## PF3D7_0809250 (Uncharacterized protein), Plasmodium falciparum [A0A5K1K8Z8]

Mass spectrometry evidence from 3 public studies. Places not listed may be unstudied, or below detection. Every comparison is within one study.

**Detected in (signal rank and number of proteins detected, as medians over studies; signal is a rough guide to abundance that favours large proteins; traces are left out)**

• cultured cells; no. 1900 of 4100 (1 study)
• stage V gametocytes; no. 1500 of 2300 (1 study)
• gametocytes; no. 2600 of 4300 (1 study)

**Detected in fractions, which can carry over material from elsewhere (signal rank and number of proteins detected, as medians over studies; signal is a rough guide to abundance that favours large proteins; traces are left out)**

• gametocytes, 45-60% sucrose fraction; no. 91 of 1700 (1 study)
• gametocytes, 35-45% sucrose fraction; no. 110 of 1700 (1 study)

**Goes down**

• Plasmodium falciparum parasites in cultured human red blood cells, whole cell lysate | GID1 knockout vs wild type | 2-fold (n=5)
• Plasmodium falciparum gametocytes in cultured human red blood cells | GD1 knockout vs wild type, day 3 | 1.6-fold (n=5)
• Plasmodium falciparum gametocytes in cultured human red blood cells | GD1 knockout vs wild type, day 5 | 1.9-fold (n=5)